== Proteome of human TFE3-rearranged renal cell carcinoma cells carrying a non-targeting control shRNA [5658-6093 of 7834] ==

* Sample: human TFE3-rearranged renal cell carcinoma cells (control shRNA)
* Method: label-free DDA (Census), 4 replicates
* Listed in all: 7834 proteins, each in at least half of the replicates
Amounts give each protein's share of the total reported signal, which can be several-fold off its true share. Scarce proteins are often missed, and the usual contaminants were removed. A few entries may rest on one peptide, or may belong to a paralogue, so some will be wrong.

TTC4 (Tetratricopeptide repeat protein 4): 13 ppm; FAM234B (Protein FAM234B): 13 ppm; RALGAPA1 (Ral GTPase-activating protein subunit alpha-1): 13 ppm; PPP3CC (Serine/threonine-protein phosphatase 2B catalytic subunit gamma isoform): 13 ppm; MRPS14 (Small ribosomal subunit protein uS14m): 13 ppm; FLVCR1 (Choline/ethanolamine transporter FLVCR1): 13 ppm; TMEM160 (Transmembrane protein 160): 13 ppm; C1orf198 (Uncharacterized protein C1orf198): 13 ppm; PIK3AP1 (Phosphoinositide 3-kinase adapter protein 1): 13 ppm; FBXO6 (F-box only protein 6): 13 ppm; FASTKD1 (FAST kinase domain-containing protein 1, mitochondrial): 13 ppm; ELP4 (Elongator complex protein 4): 13 ppm; RWDD4 (RWD domain-containing protein 4): 13 ppm; CCDC12 (Coiled-coil domain-containing protein 12): 13 ppm; BAG4 (BAG family molecular chaperone regulator 4): 13 ppm; YIF1B (Protein YIF1B): 13 ppm; TIPIN (TIMELESS-interacting protein): 13 ppm; TRIM63 (E3 ubiquitin-protein ligase TRIM63): 13 ppm; POLR1F (DNA-directed RNA polymerase I subunit RPA43): 13 ppm; KIFBP (KIF-binding protein): 13 ppm; CTIF (CBP80/20-dependent translation initiation factor): 13 ppm; MSL1 (Male-specific lethal 1 homolog): 13 ppm.
RPUSD2 (Pseudouridylate synthase RPUSD2): 13 ppm; UTY (Histone demethylase UTY): 13 ppm; FAM20B (Glycosaminoglycan xylosylkinase): 13 ppm; SMARCD3 (SWI/SNF-related matrix-associated actin-dependent regulator of chromatin subfamily D member 3): 13 ppm; PNMA8A (Paraneoplastic antigen-like protein 8A): 13 ppm; GPRC5A (Retinoic acid-induced protein 3): 13 ppm; PTBP2 (Polypyrimidine tract-binding protein 2): 13 ppm; UQCC3 (Ubiquinol-cytochrome-c reductase complex assembly factor 3): 13 ppm; FSAF1 (40S small subunit processome assembly factor 1): 13 ppm; NDUFA3 (NADH dehydrogenase [ubiquinone] 1 alpha subcomplex subunit 3): 13 ppm; SLC46A1 (Proton-coupled folate transporter): 12 ppm; ZNF770 (Zinc finger protein 770): 12 ppm; LYRM1 (LYR motif-containing protein 1): 12 ppm; MAN2A2 (Alpha-mannosidase 2x): 12 ppm; B3GALT6 (Beta-1,3-galactosyltransferase 6): 12 ppm; AAMP (Angio-associated migratory cell protein): 12 ppm; CENPV (Centromere protein V): 12 ppm; INTS9 (Integrator complex subunit 9): 12 ppm; GEMIN8 (Gem-associated protein 8): 12 ppm; PGLS (6-phosphogluconolactonase): 12 ppm; DHX34 (Probable ATP-dependent RNA helicase DHX34): 12 ppm; SZRD1 (SUZ RNA-binding domain-containing): 12 ppm.
NHS (Actin remodeling regulator NHS): 12 ppm; SELENOT (Thioredoxin reductase-like selenoprotein T): 12 ppm; SIKE1 (Suppressor of IKBKE 1): 12 ppm; HDAC3 (Histone deacetylase 3): 12 ppm; ARHGAP35 (Rho GTPase-activating protein 35): 12 ppm; RPP38 (Ribonuclease P protein subunit p38): 12 ppm; ZNF346 (Zinc finger protein 346): 12 ppm; RBPJ (Recombining binding protein suppressor of hairless): 12 ppm; GOLGA6L6 (Golgin subfamily A member 6-like protein 6): 12 ppm; ZNF618 (Zinc finger protein 618): 12 ppm; STEAP3 (Metalloreductase STEAP3): 12 ppm; ARPIN (Arpin): 12 ppm; TENM4 (Teneurin-4): 12 ppm; THAP4 (Peroxynitrite isomerase THAP4): 12 ppm; PDLIM2 (PDZ and LIM domain protein 2): 12 ppm; FGFR1 (Fibroblast growth factor receptor 1): 12 ppm; SNAPC1 (snRNA-activating protein complex subunit 1): 12 ppm; NSMCE2 (E3 SUMO-protein ligase NSE2): 12 ppm; RAD17 (Cell cycle checkpoint protein RAD17): 12 ppm; ZBTB44 (Zinc finger and BTB domain-containing protein 44): 12 ppm; APTX (Aprataxin): 12 ppm; CSNK2A1 (Casein kinase II subunit alpha): 12 ppm.
NUDT9 (ADP-ribose pyrophosphatase, mitochondrial): 12 ppm; KDM1B (Lysine-specific histone demethylase 2): 12 ppm; APLF (Aprataxin and PNK-like factor): 12 ppm; ARPP19 (cAMP-regulated phosphoprotein 19): 12 ppm; NEPRO (Nucleolus and neural progenitor protein): 12 ppm; HAGH (Hydroxyacylglutathione hydrolase, mitochondrial): 12 ppm; TIGAR (Fructose-2,6-bisphosphatase TIGAR): 12 ppm; METTL1 (tRNA (guanine-N(7)-)-methyltransferase): 12 ppm; RASA3 (Ras GTPase-activating protein 3): 12 ppm; C18orf21 (UPF0711 protein C18orf21): 12 ppm; VASN (Vasorin): 12 ppm; CNRIP1 (CB1 cannabinoid receptor-interacting protein 1): 12 ppm; GRAMD2B (GRAM domain-containing protein 2B): 12 ppm; COPE (Coatomer subunit epsilon): 12 ppm; WDR91 (WD repeat-containing protein 91): 12 ppm; AGGF1 (Angiogenic factor with G patch and FHA domains 1): 12 ppm; YJU2B (Probable splicing factor YJU2B): 12 ppm; NOC4L (Nucleolar complex protein 4 homolog): 12 ppm; SLC9A1 (Sodium/hydrogen exchanger 1): 12 ppm; PEX16 (Peroxisomal membrane protein PEX16): 12 ppm; RAD51AP1 (RAD51-associated protein 1): 12 ppm; BLK (Tyrosine-protein kinase Blk): 12 ppm.
DGLUCY (D-glutamate cyclase, mitochondrial): 12 ppm; OARD1 (ADP-ribose glycohydrolase OARD1): 12 ppm; MUL1 (Mitochondrial ubiquitin ligase activator of NFKB 1): 12 ppm; SNX18 (Sorting nexin-18): 12 ppm; ARHGEF6 (Rho guanine nucleotide exchange factor 6): 12 ppm; CDKN1B (Cyclin-dependent kinase inhibitor 1B): 12 ppm; GK2 (Glycerol kinase 2): 12 ppm; WDR89 (WD repeat-containing protein 89): 12 ppm; HECW2 (E3 ubiquitin-protein ligase HECW2): 12 ppm; PSMB8 (Proteasome subunit beta type-8): 12 ppm; CYP2U1 (Cytochrome P450 2U1): 12 ppm; TLR3 (Toll-like receptor 3): 12 ppm; ARHGAP31 (Rho GTPase-activating protein 31): 12 ppm; UBAC1 (Ubiquitin-associated domain-containing protein 1): 12 ppm; TMEM68 (DGAT1/2-independent enzyme synthesizing storage lipids): 12 ppm; TTC27 (Tetratricopeptide repeat protein 27): 12 ppm; ATG5 (Autophagy protein 5): 12 ppm; ARSB (Arylsulfatase B): 12 ppm; EXOC6B (Exocyst complex component 6B): 12 ppm; ACAP3 (Arf-GAP with coiled-coil, ANK repeat and PH domain-containing protein 3): 12 ppm; ARMC9 (LisH domain-containing protein ARMC9): 12 ppm; TIGD2 (Tigger transposable element-derived protein 2): 12 ppm.
PGS1 (CDP-diacylglycerol--glycerol-3-phosphate 3-phosphatidyltransferase, mitochondrial): 12 ppm; KLHL7 (Kelch-like protein 7): 12 ppm; TMEM230 (Transmembrane protein 230): 12 ppm; MTFP1 (Mitochondrial fission process protein 1): 12 ppm; TOMM7 (Mitochondrial import receptor subunit TOM7 homolog): 12 ppm; TUBG2 (Tubulin gamma-2 chain): 12 ppm; AFAP1 (Actin filament-associated protein 1): 12 ppm; ANTXR1 (Anthrax toxin receptor 1): 12 ppm; WASL (Actin nucleation-promoting factor WASL): 12 ppm; SOX6 (Transcription factor SOX-6): 12 ppm; TNFAIP8 (Tumor necrosis factor alpha-induced protein 8): 12 ppm; CNOT4 (CCR4-NOT transcription complex subunit 4): 12 ppm; LYPLA2 (Acyl-protein thioesterase 2): 12 ppm; AXIN1 (Axin-1): 12 ppm; TOX (Thymocyte selection-associated high mobility group box protein TOX): 12 ppm; DMAC1 (Distal membrane-arm assembly complex protein 1): 12 ppm; PRPSAP1 (Phosphoribosyl pyrophosphate synthase-associated protein 1): 12 ppm; VRK3 (Serine/threonine-protein kinase VRK3): 12 ppm; RPS6KA5 (Ribosomal protein S6 kinase alpha-5): 12 ppm; IQSEC1 (IQ motif and SEC7 domain-containing protein 1): 12 ppm; MAP2 (Microtubule-associated protein 2): 12 ppm; PLK1 (Serine/threonine-protein kinase PLK1): 12 ppm.
COL4A5 (Collagen alpha-5(IV) chain): 12 ppm; PPIP5K1 (Inositol hexakisphosphate and diphosphoinositol-pentakisphosphate kinase 1): 12 ppm; NDUFA6 (NADH dehydrogenase [ubiquinone] 1 alpha subcomplex subunit 6): 12 ppm; HAUS4 (HAUS augmin-like complex subunit 4): 12 ppm; COL4A3 (Collagen alpha-3(IV) chain): 12 ppm; MLYCD (Malonyl-CoA decarboxylase, mitochondrial): 12 ppm; SNRNP27 (U4/U6.U5 small nuclear ribonucleoprotein 27 kDa protein): 12 ppm; CDH4 (Cadherin-4): 12 ppm; THAP12 (52 kDa repressor of the inhibitor of the protein kinase): 12 ppm; PAXIP1 (PAX-interacting protein 1): 12 ppm; ARMC10 (Armadillo repeat-containing protein 10): 12 ppm; TMEM59 (Transmembrane protein 59): 12 ppm; LYRM2 (LYR motif-containing protein 2): 12 ppm; ERC2-IT1 (Putative uncharacterized protein encoded by ERC2-IT1): 12 ppm; N4BP1 (NEDD4-binding protein 1): 12 ppm; IFT140 (Intraflagellar transport protein 140 homolog): 12 ppm; FAM219A (Protein FAM219A): 12 ppm; COA5 (Cytochrome c oxidase assembly factor 5): 12 ppm; SIN3B (Paired amphipathic helix protein Sin3b): 12 ppm; KPNA3 (Importin subunit alpha-4): 12 ppm; GAB1 (GRB2-associated-binding protein 1): 12 ppm; GOSR2 (Golgi SNAP receptor complex member 2): 12 ppm.
RPS6KA4 (Ribosomal protein S6 kinase alpha-4): 12 ppm; ATG4C (Cysteine protease ATG4C): 11 ppm; RPUSD4 (Pseudouridylate synthase RPUSD4, mitochondrial): 11 ppm; CEP83 (Centrosomal protein of 83 kDa): 11 ppm; ANAPC2 (Anaphase-promoting complex subunit 2): 11 ppm; GYPC (Glycophorin-C): 11 ppm; INTS6L (Integrator complex subunit 6-like): 11 ppm; MID2 (Probable E3 ubiquitin-protein ligase MID2): 11 ppm; ZNHIT2 (Zinc finger HIT domain-containing protein 2): 11 ppm; MARCHF5 (E3 ubiquitin-protein ligase MARCHF5): 11 ppm; TSC22D4 (TSC22 domain family protein 4): 11 ppm; NAA11 (N-alpha-acetyltransferase 11): 11 ppm; NUDT6 (Nucleoside diphosphate-linked moiety X motif 6): 11 ppm; TP53I3 (Quinone oxidoreductase PIG3): 11 ppm; C12orf57 (Protein C10): 11 ppm; UGT8 (2-hydroxyacylsphingosine 1-beta-galactosyltransferase): 11 ppm; ANKRD28 (Serine/threonine-protein phosphatase 6 regulatory ankyrin repeat subunit A): 11 ppm; KIF2B (Kinesin-like protein KIF2B): 11 ppm; MBD3 (Methyl-CpG-binding domain protein 3): 11 ppm; KIF3C (Kinesin-like protein KIF3C): 11 ppm; ILKAP (Integrin-linked kinase-associated serine/threonine phosphatase 2C): 11 ppm; PPP2R2C (Serine/threonine-protein phosphatase 2A 55 kDa regulatory subunit B gamma isoform): 11 ppm.
CADM4 (Cell adhesion molecule 4): 11 ppm; DCAF7 (DDB1- and CUL4-associated factor 7): 11 ppm; DVL1P1 (Putative segment polarity protein dishevelled homolog DVL1P1): 11 ppm; NRG1 (Pro-neuregulin-1, membrane-bound isoform): 11 ppm; MED29 (Mediator of RNA polymerase II transcription subunit 29): 11 ppm; POLR1C (DNA-directed RNA polymerases I and III subunit RPAC1): 11 ppm; PURA (Transcriptional activator protein Pur-alpha): 11 ppm; FAM177A1 (Protein FAM177A1): 11 ppm; GAS2L3 (GAS2-like protein 3): 11 ppm; MFGE8 (Lactadherin): 11 ppm; PHF23 (PHD finger protein 23): 11 ppm; ARAP1 (Arf-GAP with Rho-GAP domain, ANK repeat and PH domain-containing protein 1): 11 ppm; POU2F2 (POU domain, class 2, transcription factor 2): 11 ppm; LRP6 (Low-density lipoprotein receptor-related protein 6): 11 ppm; REPIN1 (DNA-binding protein REPIN1): 11 ppm; MEGF9 (Multiple epidermal growth factor-like domains protein 9): 11 ppm; FLT1 (Vascular endothelial growth factor receptor 1): 11 ppm; SLAMF6 (SLAM family member 6): 11 ppm; PRKAR1B (cAMP-dependent protein kinase type I-beta regulatory subunit): 11 ppm; TEAD1 (Transcriptional enhancer factor TEF-1): 11 ppm; BAG5 (BAG family molecular chaperone regulator 5): 11 ppm; KIFC3 (Kinesin-like protein KIFC3): 11 ppm.
VKORC1L1 (Vitamin K epoxide reductase complex subunit 1-like protein 1): 11 ppm; GSTCD (Glutathione S-transferase C-terminal domain-containing protein): 11 ppm; UBA5 (Ubiquitin-like modifier-activating enzyme 5): 11 ppm; ZC3H8 (Zinc finger CCCH domain-containing protein 8): 11 ppm; SUPT20H (Transcription factor SPT20 homolog): 11 ppm; PEX6 (Peroxisomal ATPase PEX6): 11 ppm; AMFR (E3 ubiquitin-protein ligase AMFR): 11 ppm; CDC42EP4 (Cdc42 effector protein 4): 11 ppm; GCSH (Glycine cleavage system H protein, mitochondrial): 11 ppm; FUCA1 (Tissue alpha-L-fucosidase): 11 ppm; DERPC (Decreased expression in renal and prostate cancer protein): 11 ppm; HPS6 (BLOC-2 complex member HPS6): 11 ppm; WDR77 (Methylosome protein WDR77): 11 ppm; ACOT8 (Acyl-coenzyme A thioesterase 8): 11 ppm; MEF2D (Myocyte-specific enhancer factor 2D): 11 ppm; WNT5B (Protein Wnt-5b): 11 ppm; FKBP1A (Peptidyl-prolyl cis-trans isomerase FKBP1A): 11 ppm; PIAS2 (E3 SUMO-protein ligase PIAS2): 11 ppm; PTPRC (Receptor-type tyrosine-protein phosphatase C): 11 ppm; THG1L (Probable tRNA(His) guanylyltransferase): 11 ppm; RAD18 (E3 ubiquitin-protein ligase RAD18): 11 ppm; CHCHD5 (Coiled-coil-helix-coiled-coil-helix domain-containing protein 5): 11 ppm.
SLC35C1 (GDP-fucose transporter 1): 11 ppm; TMEM126B (Complex I assembly factor TMEM126B, mitochondrial): 11 ppm; RPS19BP1 (Active regulator of SIRT1): 11 ppm; FTO (Alpha-ketoglutarate-dependent dioxygenase FTO): 11 ppm; PXK (PX domain-containing protein kinase-like protein): 11 ppm; TRAF3 (TNF receptor-associated factor 3): 11 ppm; ZFX (Zinc finger X-chromosomal protein): 11 ppm; TAMM41 (Phosphatidate cytidylyltransferase, mitochondrial): 11 ppm; SNAPIN (SNARE-associated protein Snapin): 11 ppm; SLC26A11 (Sodium-independent sulfate anion transporter): 11 ppm; DCHS2 (Protocadherin-23): 11 ppm; PGM2L1 (Glucose 1,6-bisphosphate synthase): 11 ppm; SLC4A3 (Anion exchange protein 3): 11 ppm; EXTL2 (Exostosin-like 2): 11 ppm; ZFAND5 (AN1-type zinc finger protein 5): 11 ppm; SFXN4 (Sideroflexin-4): 11 ppm; FAM3A (Protein FAM3A): 11 ppm; UBR2 (E3 ubiquitin-protein ligase UBR2): 11 ppm; POLN (DNA polymerase nu): 11 ppm; ERICH1 (Glutamate-rich protein 1): 11 ppm; SLC25A29 (Mitochondrial basic amino acids transporter): 11 ppm; CLN6 (Ceroid-lipofuscinosis neuronal protein 6): 11 ppm.
DNMBP (Dynamin-binding protein): 11 ppm; DUSP12 (Dual specificity protein phosphatase 12): 11 ppm; PPIL3 (Peptidyl-prolyl cis-trans isomerase-like 3): 11 ppm; AKAP5 (A-kinase anchor protein 5): 11 ppm; NXPE2 (NXPE family member 2): 11 ppm; HNRNPLL (Heterogeneous nuclear ribonucleoprotein L-like): 11 ppm; FLT4 (Vascular endothelial growth factor receptor 3): 11 ppm; POLE4 (DNA polymerase epsilon subunit 4): 11 ppm; B4GALT1 (Beta-1,4-galactosyltransferase 1): 11 ppm; SLC35E1 (Solute carrier family 35 member E1): 11 ppm; CERS2 (Ceramide synthase 2): 10 ppm; PLSCR3 (Phospholipid scramblase 3): 10 ppm; PRKD2 (Serine/threonine-protein kinase D2): 10 ppm; SMAD5 (Mothers against decapentaplegic homolog 5): 10 ppm; TBC1D20 (TBC1 domain family member 20): 10 ppm; MAK (Serine/threonine-protein kinase MAK): 10 ppm; CNOT11 (CCR4-NOT transcription complex subunit 11): 10 ppm; CFH (Complement factor H): 10 ppm; DPH2 (2-(3-amino-3-carboxypropyl)histidine synthase subunit 2): 10 ppm; PPP1R37 (Protein phosphatase 1 regulatory subunit 37): 10 ppm; PLAAT3 (Phospholipase A and acyltransferase 3): 10 ppm; SMPD2 (Sphingomyelin phosphodiesterase 2): 10 ppm.
OSTF1 (Osteoclast-stimulating factor 1): 10 ppm; RELA (Transcription factor p65): 10 ppm; ANGPTL2 (Angiopoietin-related protein 2): 10 ppm; NRBF2 (Nuclear receptor-binding factor 2): 10 ppm; ESCO2 (N-acetyltransferase ESCO2): 10 ppm; MED12L (Mediator of RNA polymerase II transcription subunit 12-like protein): 10 ppm; NUS1 (Dehydrodolichyl diphosphate synthase complex subunit NUS1): 10 ppm; GATC (Glutamyl-tRNA(Gln) amidotransferase subunit C, mitochondrial): 10 ppm; PPIC (Peptidyl-prolyl cis-trans isomerase C): 10 ppm; TYSND1 (Peroxisomal leader peptide-processing protease): 10 ppm; MSANTD7 (Myb/SANT-like DNA-binding domain-containing protein 7): 10 ppm; CBR4 (3-oxoacyl-[acyl-carrier-protein] reductase): 10 ppm; MOB1B (MOB kinase activator 1B): 10 ppm; BORCS6 (BLOC-1-related complex subunit 6): 10 ppm; ZNF24 (Zinc finger protein 24): 10 ppm; BCAR1 (Breast cancer anti-estrogen resistance protein 1): 10 ppm; PDF (Peptide deformylase, mitochondrial): 10 ppm; STK36 (Serine/threonine-protein kinase 36): 10 ppm; TMEM120A (Transmembrane protein 120A): 10 ppm; POGLUT1 (Protein O-glucosyltransferase 1): 10 ppm; SEL1L3 (Protein sel-1 homolog 3): 10 ppm; SNX19 (Sorting nexin-19): 10 ppm.
TMEM223 (Transmembrane protein 223): 10 ppm; TMEM175 (Endosomal/lysosomal proton channel TMEM175): 10 ppm; PSMG2 (Proteasome assembly chaperone 2): 10 ppm; USP30 (Ubiquitin carboxyl-terminal hydrolase 30): 10 ppm; LXN (Latexin): 10 ppm; ZNF330 (Zinc finger protein 330): 10 ppm; PSENEN (Gamma-secretase subunit PEN-2): 10 ppm; NOL12 (Nucleolar protein 12): 10 ppm; EIF2B5 (Translation initiation factor eIF2B subunit epsilon): 10 ppm; SREBF1 (Sterol regulatory element-binding protein 1): 10 ppm; FNTA (Protein farnesyltransferase/geranylgeranyltransferase type-1 subunit alpha): 10 ppm; EIF4E (Eukaryotic translation initiation factor 4E): 10 ppm; SINHCAF (SIN3-HDAC complex-associated factor): 10 ppm; WDR20 (WD repeat-containing protein 20): 10 ppm; DDX49 (Probable ATP-dependent RNA helicase DDX49): 10 ppm; GVINP1 (Interferon-induced very large GTPase 1): 10 ppm; DDB2 (DNA damage-binding protein 2): 10 ppm; CBS (Cystathionine beta-synthase): 10 ppm; IMPACT (Protein IMPACT): 10 ppm; ZNF219 (Zinc finger protein 219): 10 ppm; NAPB (Beta-soluble NSF attachment protein): 10 ppm; DAP (Death-associated protein 1): 10 ppm.
TOX3 (TOX high mobility group box family member 3): 10 ppm; RRM2B (Ribonucleoside-diphosphate reductase subunit M2 B): 10 ppm; RNF14 (E3 ubiquitin-protein ligase RNF14): 10 ppm; S100PBP (S100P-binding protein): 10 ppm; CEP41 (Centrosomal protein of 41 kDa): 10 ppm; CCDC51 (Mitochondrial potassium channel): 10 ppm; OS9 (Protein OS-9): 10 ppm; CHML (Rab proteins geranylgeranyltransferase component A 2): 9.9 ppm; TM4SF1 (Transmembrane 4 L6 family member 1): 9.9 ppm; CUTA (Protein CutA): 9.9 ppm; BUD23 (18S rRNA (guanine-N(7))-methyltransferase): 9.9 ppm; PSMD10 (26S proteasome non-ATPase regulatory subunit 10): 9.9 ppm; GRWD1 (Glutamate-rich WD repeat-containing protein 1): 9.9 ppm; ITPKB (Inositol-trisphosphate 3-kinase B): 9.9 ppm; FSD1 (Fibronectin type III and SPRY domain-containing protein 1): 9.9 ppm; PCYT2 (Ethanolamine-phosphate cytidylyltransferase): 9.9 ppm; BHLHE41 (Class E basic helix-loop-helix protein 41): 9.9 ppm; NSMCE4A (Non-structural maintenance of chromosomes element 4 homolog A): 9.9 ppm; ARB2A (Cotranscriptional regulator ARB2A): 9.9 ppm; TMBIM6 (Bax inhibitor 1): 9.9 ppm; ALDH3A2 (Aldehyde dehydrogenase family 3 member A2): 9.9 ppm; MAP3K20 (Mitogen-activated protein kinase kinase kinase 20): 9.9 ppm.
CCDC28A (Coiled-coil domain-containing protein 28A): 9.8 ppm; PGAP1 (GPI inositol-deacylase): 9.8 ppm; RIC1 (Guanine nucleotide exchange factor subunit RIC1): 9.8 ppm; MIOS (GATOR2 complex protein MIOS): 9.8 ppm; TRIM59 (Tripartite motif-containing protein 59): 9.8 ppm; MEGF8 (Multiple epidermal growth factor-like domains protein 8): 9.8 ppm; APAF1 (Apoptotic protease-activating factor 1): 9.8 ppm; SV2A (Synaptic vesicle glycoprotein 2A): 9.8 ppm; MRPL33 (Large ribosomal subunit protein bL33m): 9.8 ppm; IFIT5 (Interferon-induced protein with tetratricopeptide repeats 5): 9.8 ppm; MILR1 (Allergin-1): 9.8 ppm; SLC25A19 (Mitochondrial thiamine pyrophosphate carrier): 9.8 ppm; RANBP10 (Ran-binding protein 10): 9.8 ppm; GNAO1 (Guanine nucleotide-binding protein G(o) subunit alpha): 9.8 ppm; RPIA (Ribose-5-phosphate isomerase): 9.8 ppm; HAL (Histidine ammonia-lyase): 9.8 ppm; PRPS1L1 (Ribose-phosphate pyrophosphokinase 3): 9.7 ppm; TSPAN31 (Tetraspanin-31): 9.7 ppm; KRT20 (Keratin, type I cytoskeletal 20): 9.7 ppm; SAMD4A (Protein Smaug homolog 1): 9.7 ppm; TSPYL1 (Testis-specific Y-encoded-like protein 1): 9.7 ppm; CDC42SE2 (CDC42 small effector protein 2): 9.7 ppm.
PBK (Lymphokine-activated killer T-cell-originated protein kinase): 9.7 ppm; DTYMK (Thymidylate kinase): 9.7 ppm; ACOT1 (Acyl-coenzyme A thioesterase 1): 9.7 ppm; VANGL2 (Vang-like protein 2): 9.7 ppm; CHTF18 (Chromosome transmission fidelity protein 18 homolog): 9.6 ppm; GLRX (Glutaredoxin-1): 9.6 ppm; MTFR1 (Mitochondrial fission regulator 1): 9.6 ppm; ACBD4 (Acyl-CoA-binding domain-containing protein 4): 9.6 ppm; TDP2 (Tyrosyl-DNA phosphodiesterase 2): 9.6 ppm; TRIM65 (E3 ubiquitin-protein ligase TRIM65): 9.6 ppm; COMMD4 (COMM domain-containing protein 4): 9.6 ppm; ALDH1A2 (Retinal dehydrogenase 2): 9.6 ppm; RPS6KC1 (Ribosomal protein S6 kinase delta-1): 9.6 ppm; RMI1 (RecQ-mediated genome instability protein 1): 9.5 ppm; TNFRSF10A (Tumor necrosis factor receptor superfamily member 10A): 9.5 ppm; SYF2 (Pre-mRNA-splicing factor SYF2): 9.5 ppm; MPC2 (Mitochondrial pyruvate carrier 2): 9.5 ppm; NHSL1 (NHS-like protein 1): 9.5 ppm; COX8A (Cytochrome c oxidase subunit 8A, mitochondrial): 9.5 ppm; RERE (Arginine-glutamic acid dipeptide repeats protein): 9.5 ppm; METTL13 (eEF1A lysine and N-terminal methyltransferase): 9.5 ppm; CDCA5 (Sororin): 9.5 ppm.
NAV2 (Neuron navigator 2): 9.5 ppm; RBM45 (RNA-binding protein 45): 9.5 ppm; TSPAN15 (Tetraspanin-15): 9.5 ppm; SRM (Spermidine synthase): 9.5 ppm; MIEN1 (Migration and invasion enhancer 1): 9.5 ppm; RAET1G (UL-16 binding protein 5): 9.5 ppm; PARS2 (Probable proline--tRNA ligase, mitochondrial): 9.5 ppm; H2BC20P (Putative histone H2B type 2-C): 9.4 ppm; SS18 (Protein SSXT): 9.4 ppm; SP3 (Transcription factor Sp3): 9.4 ppm; ENTR1 (Endosome-associated-trafficking regulator 1): 9.4 ppm; OTUD5 (OTU domain-containing protein 5): 9.4 ppm; TMEM50A (Transmembrane protein 50A): 9.4 ppm; DYNLRB1 (Dynein light chain roadblock-type 1): 9.4 ppm; TCP11L1 (T-complex protein 11-like protein 1): 9.4 ppm; GUSB (Beta-glucuronidase): 9.4 ppm; MTMR10 (Myotubularin-related protein 10): 9.4 ppm; THOC3 (THO complex subunit 3): 9.4 ppm; RHBDF1 (Inactive rhomboid protein 1): 9.4 ppm; MRPL13 (Large ribosomal subunit protein uL13m): 9.4 ppm; RIOK2 (Serine/threonine-protein kinase RIO2): 9.4 ppm; TET2 (Methylcytosine dioxygenase TET2): 9.4 ppm.
GSTZ1 (Maleylacetoacetate isomerase): 9.4 ppm; GID8 (Glucose-induced degradation protein 8 homolog): 9.4 ppm; CCP110 (Centriolar coiled-coil protein of 110 kDa): 9.4 ppm; XXYLT1 (Xyloside xylosyltransferase 1): 9.4 ppm; UPP1 (Uridine phosphorylase 1): 9.4 ppm; TRAPPC4 (Trafficking protein particle complex subunit 4): 9.4 ppm; SMIM1 (Small integral membrane protein 1): 9.3 ppm; SLC30A6 (Zinc transporter 6): 9.3 ppm; ESS2 (Splicing factor ESS-2 homolog): 9.3 ppm; PRKACB (cAMP-dependent protein kinase catalytic subunit beta): 9.3 ppm; STK38L (Serine/threonine-protein kinase 38-like): 9.3 ppm; BNC1 (Zinc finger protein basonuclin-1): 9.3 ppm; AKAP10 (A-kinase anchor protein 10, mitochondrial): 9.3 ppm; CBX4 (E3 SUMO-protein ligase CBX4): 9.3 ppm; HEATR6 (HEAT repeat-containing protein 6): 9.3 ppm; FHL1 (Four and a half LIM domains protein 1): 9.3 ppm; MED31 (Mediator of RNA polymerase II transcription subunit 31): 9.3 ppm; MTG2 (Mitochondrial ribosome-associated GTPase 2): 9.3 ppm; MTARC1 (Mitochondrial amidoxime-reducing component 1): 9.3 ppm; NAA20 (N-alpha-acetyltransferase 20): 9.3 ppm; TMEM70 (Transmembrane protein 70, mitochondrial): 9.3 ppm; TRAFD1 (TRAF-type zinc finger domain-containing protein 1): 9.3 ppm.
SPICE1 (Spindle and centriole-associated protein 1): 9.3 ppm; GET1 (Guided entry of tail-anchored proteins factor 1): 9.3 ppm; CLDND1 (Claudin domain-containing protein 1): 9.3 ppm; ZSCAN18 (Zinc finger and SCAN domain-containing protein 18): 9.3 ppm; CGREF1 (Cell growth regulator with EF hand domain protein 1): 9.2 ppm; NFYC (Nuclear transcription factor Y subunit gamma): 9.2 ppm; FITM2 (Acyl-coenzyme A diphosphatase FITM2): 9.2 ppm; RHBDD3 (Rhomboid domain-containing protein 3): 9.2 ppm; ADNP2 (Activity-dependent neuroprotector homeobox protein 2): 9.2 ppm; RIOK3 (Serine/threonine-protein kinase RIO3): 9.2 ppm; SAP30 (Histone deacetylase complex subunit SAP30): 9.2 ppm; ZFP91 (E3 ubiquitin-protein ligase ZFP91): 9.2 ppm; MRM1 (rRNA methyltransferase 1, mitochondrial): 9.2 ppm; BIN2 (Bridging integrator 2): 9.2 ppm; UBIAD1 (UbiA prenyltransferase domain-containing protein 1): 9.2 ppm; RMDN2 (Regulator of microtubule dynamics protein 2): 9.1 ppm; DLG2 (Disks large homolog 2): 9.1 ppm; RNF121 (E3 ubiquitin ligase RNF121): 9.1 ppm.